## Danio rerio gpm6bb – DMgamma2

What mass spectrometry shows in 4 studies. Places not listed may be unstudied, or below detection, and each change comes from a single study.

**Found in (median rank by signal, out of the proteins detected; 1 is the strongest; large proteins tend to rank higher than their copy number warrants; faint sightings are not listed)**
  telencephalon: #190 of 700 (1 study)
  tectum and habenula: #240 of 720 (1 study)
  medulla oblongata: #310 of 580 (1 study)
  eye: #1200 of 2700 (1 study)
  larva: #2300 of 6000 (1 study)
  embryo: #1900 of 3800 (1 study)